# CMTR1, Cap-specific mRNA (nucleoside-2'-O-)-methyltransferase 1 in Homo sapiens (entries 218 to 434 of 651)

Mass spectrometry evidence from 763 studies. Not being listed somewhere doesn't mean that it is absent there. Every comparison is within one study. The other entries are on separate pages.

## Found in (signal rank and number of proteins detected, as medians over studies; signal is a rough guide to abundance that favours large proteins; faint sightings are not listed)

SW480 cells [#2700 of 6900 (7 studies, 2200 to 3200)]
HCCLM3 cells [#2500 of 5800 (1 study)]
iPSC-derived astrocytes (Homo sapiens with JC polyomavirus) [#2800 of 7600 (1 study)]
hTERT RPE-1 cells [#2900 of 7800 (2 studies, 2400 to 3300)]
iPSC-derived cardiac cells [#2700 of 6800 (1 study)]
CD4+ T cells [#2900 of 7700 (2 studies, 2100 to 3600)]
pancreatic cancer cells [#2700 of 7000 (2 studies, 2100 to 3400)]
neural progenitor cells [#2600 of 6500 (4 studies, 670 to 3200)]
head and neck squamous cell carcinoma tumor [#3100 of 9200 (1 study)]
tumor [#2600 of 6200 (1 study)]
ALL-SIL cells [#1900 of 3300 (1 study)]
AC16 cells [#2700 of 6500 (2 studies, 2200 to 3100)]
DLD-1 cells [#2700 of 6600 (5 studies, 820 to 3500)]
cerebral organoids [#2700 of 6500 (6 studies, 1900 to 3900)]
HPB-ALL cells [#1900 of 3200 (1 study)]
pancreatic islets [#2500 of 5800 (2 studies, 2100 to 3000)]
Huh7 cells (Homo sapiens with SARS coronavirus) [#2700 of 6500 (1 study)]
kidney [#2400 of 5400 (2 studies, 2000 to 2900)]
chronic lymphocytic leukemia cells [#2000 of 3600 (2 studies, 1700 to 2300)]
neuroblastoma cells [#2100 of 3800 (1 study)]
Caco-2 cells [#2500 of 5700 (4 studies, 1200 to 2800)]
SK-OV-3 cells [#2300 of 4900 (2 studies)]
HFFF-TERT fibroblasts (Homo sapiens with Vaccinia virus) [#2800 of 6900 (2 studies, 2700 to 2900)]
SK-N-BE(2) cells [#2700 of 6600 (2 studies, 1900 to 3500)]
iPSC-derived cardioids [#2300 of 4600 (1 study)]
UPMD2 cells [#1900 of 3200 (1 study)]
A549-hACE2 cells [#2800 of 6700 (1 study)]
MO3.13 cells [#1900 of 3200 (1 study)]
KARPAS-45 cells [#2000 of 3400 (1 study)]
UPMM3 cells [#1900 of 3200 (1 study)]
CCRF-CEM cells [#2000 of 3600 (1 study)]
urothelial tumoroids [#2100 of 3800 (1 study)]
fibroblasts (Homo sapiens with human cytomegalovirus) [#2800 of 6600 (1 study)]
lentoid bodies [#3200 of 8700 (1 study)]
trophectoderm-like cells [#3200 of 8600 (1 study)]
A673 cells [#2600 of 5900 (2 studies, 2000 to 3300)]
NCI-H1975 cells [#3100 of 7900 (1 study)]
A431/CCKBR cells [#2000 of 3500 (1 study)]
OVSAHO cells [#2400 of 5000 (1 study)]
HMC3 cells [#3100 of 8100 (2 studies, 1700 to 4500)]
glioblastoma stem cells [#2000 of 3400 (1 study)]
THP-1 cells [#2700 of 6000 (11 studies, middle half 2200 to 2800)]
CD4+CCR6+ T cells [#2500 of 5000 (1 study)]
pleura [#2600 of 5500 (1 study)]
olfactory neuroepithelial cells [#1900 of 2900 (1 study)]
cardiac microtissues [#1800 of 2800 (1 study)]
iPSC-derived cortical neurons [#2600 of 5500 (2 studies, 2300 to 2800)]
MDA-MB-415 cells [#2200 of 4000 (1 study)]
embryonic stem cells [#3000 of 7200 (5 studies, 1700 to 3700)]
kidney tubular epithelial cells [#3400 of 9200 (1 study)]
SU.86.86 cells [#3100 of 7900 (1 study)]
SUP-T1 cells [#2000 of 3100 (1 study)]
MRC-5 cells [#2700 of 5900 (1 study)]
OPM-2 cells [#3200 of 8100 (1 study)]
cardiac organoids [#2900 of 6600 (1 study)]
LNCaP cells [#2800 of 6300 (5 studies, 2500 to 3500)]
breast tumor [#2400 of 4600 (3 studies, 1200 to 4000)]
Panc-1 cells [#2900 of 6600 (5 studies, 2400 to 3400)]
IGROV1 cells [#2600 of 5200 (1 study)]
K029A cells [#2900 of 6600 (1 study)]
diffuse intrinsic pontine glioma cells [#1800 of 2600 (1 study)]
JHOC-5 cells [#2900 of 6900 (2 studies, 2200 to 3700)]
kidney tubulointerstitium [#2900 of 6800 (1 study)]
cortical organoids [#2500 of 4900 (4 studies, 2300 to 2800)]
blastocyst [#2700 of 5800 (1 study)]
MNT-1 cells [#2700 of 5800 (2 studies, 2200 to 3200)]
KG-1 cells [#2800 of 6000 (1 study)]
UM-UC-3 cells [#2600 of 5200 (1 study)]
OECM-1 cells [#2900 of 6700 (1 study)]
pancreatic stellate cells [#2300 of 4200 (1 study)]
induced regulatory T cells [#2100 of 3500 (1 study)]
brain organoids (Homo sapiens with Oropouche virus) [#2600 of 5200 (1 study)]
MRC-5 cells (Homo sapiens with Simian adenovirus Y25 with Severe acute respiratory syndrome coronavirus 2) [#2800 of 5900 (1 study)]
92-1 cells [#1900 of 2900 (1 study)]
pelvis [#2700 of 5400 (1 study)]
fibroblasts (Homo sapiens with Murine respirovirus) [#3100 of 7300 (1 study)]
A375R cells [#2700 of 5600 (1 study)]
keratinocytes [#2300 of 4200 (1 study)]
RPMI-8226 cells [#2800 of 6200 (2 studies, 2700 to 3000)]
EGI-1 cells [#2800 of 5800 (1 study)]
ovarian clear cell carcinoma cells [#2800 of 6100 (1 study)]
skin [#2600 of 5200 (3 studies, 610 to 2900)]
iPS cells [#3100 of 7100 (2 studies, 2200 to 3900)]
cerebral cortex [#2200 of 3700 (1 study)]
NCI-H2030 cells [#2700 of 5600 (2 studies, 2400 to 3000)]
THP-1 macrophages [#2700 of 5500 (4 studies, 2400 to 3000)]
BT-474 cells [#2800 of 5800 (4 studies, 970 to 3700)]
differentiated neural progenitor cells [#2800 of 5900 (1 study)]
pelvis bone marrow [#2700 of 5500 (1 study)]
SK-MEL-147 cells [#3300 of 8000 (1 study)]
cerebellum [#2300 of 3800 (1 study)]
telencephalic organoids [#2800 of 5900 (1 study)]
A549 cells [#3100 of 6900 (21 studies, middle half 2500 to 3500)]
MFM223 and MDA-MB-231 cells [#3100 of 6900 (1 study)]
dentate gyrus [#2600 of 4900 (1 study)]
T cells [#2500 of 4800 (4 studies, 2400 to 2700)]
HEK293A cells [#2400 of 4400 (1 study)]
THP-1 cells (Homo sapiens with Semliki Forest virus) [#2600 of 4900 (1 study)]
HaCaT cells [#3400 of 8400 (3 studies, 2000 to 3600)]
NB1 cells [#3400 of 8300 (2 studies, 2700 to 4100)]
prefrontal cortex [#3400 of 8500 (1 study)]
EOL-1 cells [#2800 of 5900 (1 study)]
CD34+ bone marrow cells [#2400 of 4100 (1 study)]
mesenchymal stem cells [#3100 of 6900 (2 studies, 2600 to 3600)]
melanoma [#3200 of 7300 (3 studies, 1500 to 4600)]
synovial membrane [#3100 of 7000 (1 study)]
fibroblasts [#3100 of 6800 (5 studies, 2500 to 3200)]
breast [#3100 of 6600 (2 studies, 1900 to 4200)]
COR-L24 cells [#3500 of 8500 (1 study)]
BLM cells [#3300 of 7700 (1 study)]
limbal epithelial stem cells [#2400 of 4100 (1 study)]
CD4+ CAR-T cells [#2700 of 5100 (1 study)]
skull bone marrow [#2500 of 4300 (1 study)]
VCaP cells [#3200 of 7100 (1 study)]
MOLT-16 cells [#2200 of 3400 (1 study)]
ERα-CALUX cells [#2600 of 4700 (1 study)]
LM3 cells [#2800 of 5300 (1 study)]
DU145 cells [#3000 of 6200 (2 studies, 2600 to 3500)]
metastatic pancreatic ductal adenocarcinoma tumor [#3200 of 7000 (1 study)]
PSN1 cells [#3600 of 8900 (1 study)]
H9 embryonic stem cells [#2600 of 4600 (1 study)]
AML cells [#2900 of 5700 (2 studies, 2600 to 3200)]
skull [#2800 of 5100 (1 study)]
induced neurons [#3400 of 7600 (3 studies, 3300 to 3600)]
A375 cells [#3100 of 6200 (9 studies, middle half 2400 to 3600)]
ovarian tumor [#3300 of 7300 (3 studies, 2800 to 3800)]
NIH:OVCAR-3 cells [#2700 of 4900 (1 study)]
peripheral blood leukemia cells [#2900 of 5600 (3 studies, 2800 to 3500)]
A2780 cells [#3400 of 7300 (3 studies, 2100 to 3900)]
iPSC-derived cardiomyocyte differentiation culture [#2600 of 4400 (1 study)]
activated CD4+ T cells [#2300 of 3400 (1 study)]
adrenal gland [#3300 of 6900 (2 studies, 2800 to 3800)]
vertebra [#3000 of 5700 (1 study)]
brain [#3100 of 6300 (1 study)]
HCT116 cells [#3200 of 6700 (18 studies, middle half 2600 to 3500)]
KG-1a cells [#3000 of 6000 (1 study)]
ME-1 cells [#3000 of 5800 (1 study)]
choroid plexus organoids [#3100 of 6300 (1 study)]
A549 cells (Homo sapiens with Influenza B virus) [#2900 of 5300 (1 study)]
bladder cancer cell lines [#2800 of 4900 (1 study)]
SiHa cells (Homo sapiens with Human papillomavirus type 16) [#2500 of 3900 (1 study)]
retinal pigment epithelium [#3400 of 7100 (1 study)]
SD-1 cells [#3000 of 5700 (1 study)]
peripheral blood AML blasts [#3000 of 5500 (1 study)]
TT cells [#3600 of 8100 (1 study)]
U-87 MG cells [#3600 of 7900 (2 studies, 3400 to 3700)]
cultured breast cell line [#3300 of 6900 (1 study)]
CuFi-5 cells [#2400 of 3700 (1 study)]
HSB-2 cells [#2300 of 3300 (1 study)]
astrocytes (Homo sapiens with Human immunodeficiency virus 1 with Severe acute respiratory syndrome coronavirus 2) [#3000 of 5600 (1 study)]
peripheral blood leukocytes [#2600 of 4100 (1 study)]
LS1034 cells [#3600 of 7900 (1 study)]
BxPC-3 cells [#2300 of 3400 (2 studies, 2300 to 2400)]
HEK293T cells (Homo sapiens with Severe acute respiratory syndrome coronavirus 2) [#2900 of 5200 (1 study)]
MD55A3 cells [#3600 of 7700 (1 study)]
22Rv1 cells [#3200 of 6000 (5 studies, 2500 to 4200)]
H4 cells [#2900 of 5100 (1 study)]
A-498 cells [#3500 of 7400 (1 study)]
UT-7 cells [#3100 of 5900 (1 study)]
SK-N-BE(2)-C cells [#2800 of 4700 (1 study)]
Capan-2 cells [#2900 of 4900 (1 study)]
anterior lens capsule [#3000 of 5500 (1 study)]
RS4;11 cells [#3100 of 5800 (1 study)]
bone marrow plasma cells [#3200 of 5900 (1 study)]
liver spheroids [#3200 of 5900 (1 study)]
OVCAR-3 cells [#3800 of 8700 (2 studies, 3600 to 4100)]
HFFF-TERT fibroblasts (Homo sapiens with human cytomegalovirus) [#3100 of 5800 (1 study)]
pluripotent stem cells [#3100 of 5600 (1 study)]
leukemic stem/progenitor cells [#3700 of 7800 (1 study)]
pancreatic duct-like organoids [#3000 of 5200 (2 studies, 2900 to 3000)]
brain microvascular endothelial cells [#3300 of 6300 (2 studies, 2800 to 3800)]
astrocytes (Homo sapiens with Severe acute respiratory syndrome coronavirus 2) [#3100 of 5600 (1 study)]
Caco-2 cells (Homo sapiens with Severe acute respiratory syndrome coronavirus 2) [#3000 of 5100 (4 studies, 2100 to 3200)]
heart [#2700 of 4200 (1 study)]
neurons [#3200 of 5800 (1 study)]
articular chondrocytes [#3600 of 7200 (1 study)]
N/TERT keratinocytes [#2900 of 4700 (1 study)]
PLB-985 cells [#3200 of 5900 (1 study)]
pancreatic tumor [#3800 of 8200 (2 studies, 3100 to 4500)]
HMy2.C1R cells [#3700 of 7700 (1 study)]
exocrine pancreas [#3200 of 5800 (2 studies, 3100 to 3400)]
KYSE-270 cells [#3800 of 8300 (1 study)]
SUM159PT cells [#3200 of 5600 (5 studies, 2000 to 3300)]
pancreas [#3100 of 5400 (2 studies, 3000 to 3200)]
EBC-1 cells [#3600 of 7100 (1 study)]
HK-2 cells (Homo sapiens with Severe acute respiratory syndrome coronavirus 2) [#2800 of 4300 (1 study)]
placenta barrier model [#3600 of 7000 (1 study)]
proximal tubular epithelial cells [#3400 of 6400 (1 study)]
intermediate monocytes [#2800 of 4100 (1 study)]
A431 cells [#3800 of 8000 (2 studies, 3800 to 3900)]
double-positive cells [#3300 of 5800 (1 study)]
ML-2 cells [#3300 of 5800 (1 study)]
Huh7 xenograft tumor (Homo sapiens with Mus musculus) [#2900 of 4400 (1 study)]
ovarian carcinoma [#2900 of 4400 (1 study)]
iPSC-derived astrocytes [#3600 of 6900 (2 studies, 3000 to 4200)]
OE33 cells [#3200 of 5500 (1 study)]
MelJuSo cells [#3500 of 6700 (1 study)]
pluripotent stem cell-derived neurons [#2800 of 4100 (1 study)]
skin fibroblasts [#2900 of 4400 (3 studies, 2300 to 3900)]
astrocytes [#3300 of 5600 (1 study)]
dental pulp stem cells [#2900 of 4400 (1 study)]
liver [#3200 of 5200 (4 studies, 2000 to 4600)]
PEO1 cells [#3500 of 6300 (1 study)]
dermal microvascular endothelial cells [#3600 of 6700 (2 studies, 3400 to 3800)]
BJ-5ta cells [#3500 of 6400 (1 study)]
gastric cancer cell lines [#3800 of 7500 (1 study)]
LS174T cells [#3400 of 6000 (1 study)]
HCC1937 cells [#2800 of 4100 (1 study)]
MM6 cells [#3400 of 5900 (1 study)]
iPSC-derived microglia [#3700 of 6700 (2 studies, 3200 to 4100)]
esophagus [#3400 of 5900 (2 studies, 3400 to 3500)]
skeletal muscle [#3200 of 5100 (1 study)]
RPE1 cells [#3200 of 5100 (2 studies, 2700 to 3700)]
colon cancer cells [#3500 of 6100 (1 study)]
monocyte-derived macrophages [#3400 of 5700 (3 studies, 2000 to 3500)]
Kasumi-1 cells [#3000 of 4500 (3 studies, 2000 to 3400)]
cholangiocytes [#3900 of 7500 (1 study)]